== cut-1 HAD-superfamily hydrolase in Neurospora crassa [V5IM63] ==

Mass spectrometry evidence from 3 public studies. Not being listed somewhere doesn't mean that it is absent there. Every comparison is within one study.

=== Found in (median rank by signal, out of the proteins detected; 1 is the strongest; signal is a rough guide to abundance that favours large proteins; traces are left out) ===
conidia: #100 of 3600 (1 study)
cultured cells: #220 of 3200 (2 studies, 110 to 340)
mycelium: #1100 of 3600 (1 study)